Title: Polar metabolites detected in human plasma drawn before a COVID-19 diagnosis (positive-ion LC-MS, early eluting)

Banked blood plasma came from hospital biobank participants who later tested positive for SARS-CoV-2, and was drawn at some point before their diagnosis. Metabolites were measured by untargeted liquid chromatography–tandem mass spectrometry in positive ionization mode. This arm captures amines and other polar compounds that elute early from the column.

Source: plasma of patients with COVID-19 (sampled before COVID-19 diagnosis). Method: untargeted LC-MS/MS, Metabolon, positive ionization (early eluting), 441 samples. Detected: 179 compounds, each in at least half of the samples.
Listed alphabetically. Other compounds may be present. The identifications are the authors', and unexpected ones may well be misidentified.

1-Methyl-4-imidazoleacetic acid; 1-Methyl-5-imidazoleacetic acid: seen in 434 of 441; 1-Methyladenosine; 1-Methylinosine; 1-Methylnicotinamide; 1-Pyrroline-5-carboxylic acid: seen in 435 of 441; 1-Ribosylimidazoleacetic acid (tentative); 2'-O-Methylcytidine: seen in 439 of 441; 2-Aminobutyric acid; 2-Aminoheptanoic acid; 2-Hydroxyglutaric acid; 2-Methylserine: seen in 267 of 441; 2-Oxoarginine (tentative); 3-Amino-2-piperidone; 3-Aminoisobutyric acid; 3-Hydroxybutyrylglycine (tentative): seen in 413 of 441; 3-Hydroxyisovalerylcarnitine; 3-Methoxytyrosine; 3-Methylcytidine: seen in 436 of 441; 3-Methylglutarylcarnitine; 3-Phosphoglyceric acid; 3-Ureidopropionic acid: seen in 434 of 441.
4-Guanidinobutanoic acid: seen in 438 of 441; 4-Hydroxyglutamic acid: seen in 401 of 441; 4-Hydroxyphenylacetoylcarnitine: seen in 405 of 441; 5'-Methylthioadenosine; 5-(Galactosylhydroxy)lysine: seen in 395 of 441; 5-Aminovaleric acid betaine; 5-Hydroxylysine; 5-Methylthioribose (tentative): seen in 271 of 441; 7-Methylguanine; Acetoacetic acid: seen in 252 of 441; Adenine; ADMA or SDMA; Alanine; AMP; Anthranilic acid: seen in 417 of 441; Arginine; Argininic acid (tentative): seen in 437 of 441; Asparagine; Aspartic acid; beta-Alanine: seen in 433 of 441; Betaine; CAR 2:0.
CAR 3:0; CAR 4:0; CAR 4:0;DC: seen in 385 of 441; CAR 4:0;OH; CAR 5:0; CAR 5:0;DC; CAR 6:0; CAR 6:0;DC; CAR 6:0;OH; CAR 8:0;DC: seen in 368 of 441; CAR 8:0;OH; Carboxyethyl-GABA: seen in 367 of 441; Carnitine; Choline; Citramalic acid: seen in 325 of 441; Citrulline; Creatine; Creatinine; Cyclo(Gly-Pro): seen in 295 of 441; Cyclo(leucyl-prolyl): seen in 429 of 441; Cystathionine: seen in 412 of 441; Cysteine.
Cysteine-glutathione disulfide: seen in 432 of 441; Cysteinesulfinic acid: seen in 428 of 441; Cysteinylglycine; Cysteinylglycine disulfide; Cysteinylglycine disulfide (tentative); Cystine; Cytosine: seen in 312 of 441; Deoxycarnitine; Dimethylglycine; Formiminoglutamic acid; Fructosyllysine; gamma-Carboxyglutamic acid; gamma-Glutamylalanine: seen in 332 of 441; gamma-Glutamylcitrulline (tentative): seen in 440 of 441; gamma-Glutamylglutamic acid; gamma-Glutamylglutamine; gamma-Glutamylglycine; gamma-Glutamylhistidine; gamma-Glutamylisoleucine (tentative); gamma-Glutamylleucine; gamma-Glutamyllysine; gamma-Glutamylmethionine.
gamma-Glutamylphenylalanine; gamma-Glutamylthreonine; Glutamic acid; Glutamine; Glycerol 3-phosphate; Glycerophosphocholine; Glycerophosphoethanolamine; Glycine; Guanidinosuccinic acid: seen in 339 of 441; Homoarginine; Homocitrulline: seen in 434 of 441; Hydroxyasparagine (tentative); Hydroxytrimethyllysine (tentative); Imidazolelactic acid; Imidazolepropionic acid: seen in 436 of 441; Indoleacetylcarnitine (tentative): seen in 366 of 441; Isoleucine; Isoleucylhydroxyproline (tentative): seen in 431 of 441; Kynurenine; Lanthionine: seen in 414 of 441; Leucine; Leucylalanine: seen in 362 of 441.
Leucylhydroxyproline (tentative): seen in 433 of 441; Lysine; Methionine; Methionine sulfone; Methionine sulfoxide; Methylsuccinoylcarnitine: seen in 436 of 441; N,N,N-Trimethyl-alanylproline betaine; N,N-Dimethyl-5-aminovaleric acid: seen in 305 of 441; N,N-Dimethyl-Pro-Pro; N,N-Dimethylalanine: seen in 413 of 441; N-Acetyl-1-methylhistidine (tentative): seen in 325 of 441; N-Acetyl-2-aminoadipic acid: seen in 385 of 441; N-Acetyl-3-methylhistidine (tentative): seen in 287 of 441; N-Acetylarginine; N-Acetylaspartylglutamic acid: seen in 341 of 441; N-Acetylglucosamine or N-Acetylgalactosamine: seen in 428 of 441; N-Acetylglucosaminylasparagine: seen in 434 of 441; N-Acetylglutamic acid: seen in 433 of 441; N-Acetylglycine; N-Acetylhomocitrulline: seen in 247 of 441; N-Acetylisoputreanine; N-Acetylneuraminic acid.
N-Acetylputrescine; N-Carbamoylalanine: seen in 310 of 441; N-Methylhydroxyproline (tentative): seen in 393 of 441; N-Methylproline; N1-Acetylspermidine or N8-Acetylspermidine; N2,N2-Dimethylguanosine; N2-Acetyl-N6,N6-dimethyllysine; N2-Acetyl-N6-methyllysine: seen in 418 of 441; N4-Acetylcytidine; N6,N6,N6-Trimethyllysine; N6,N6-Dimethyllysine; N6-Methyllysine; Nicotinamide: seen in 434 of 441; Nicotinamide riboside: seen in 280 of 441; Ornithine; Oxindolylalanine; Phenylacetylcarnitine: seen in 433 of 441; Phenylalanine; Phosphate; Phosphocholine; Phosphoethanolamine; Picolinic acid: seen in 429 of 441.
Pimeloylcarnitine or 3-Methyladipoylcarnitine: seen in 413 of 441; Pipecolic acid; Pro-Hyp-Pro; Prolylglycine: seen in 392 of 441; Quinolinic acid; S-Carboxyethylcysteine: seen in 437 of 441; S-Methylmethionine: seen in 294 of 441; S-Sulfocysteine; Sarcosine; Serine; Serotonin: seen in 283 of 441; Spermidine: seen in 437 of 441; Spermine: seen in 264 of 441; Succinylcarnitine: seen in 433 of 441; Taurine; Threonine; Tiglylcarnitine; trans-4-Hydroxyproline; Trigonelline; Trimethylamine N-oxide; Tryptophan; Tryptophan betaine: seen in 437 of 441.
Urea; Urocanic acid: seen in 438 of 441; Valine.

The list is typical of plasma: free amino acids, short-chain acylcarnitines, gamma-glutamyl dipeptides, polyamines, creatine and creatinine, and urea. It also holds modified nucleosides released by RNA turnover, such as 1-methyladenosine, N2,N2-dimethylguanosine and N4-acetylcytidine, along with kynurenine-pathway products such as kynurenine, quinolinic acid and picolinic acid. Many identifications are marked tentative.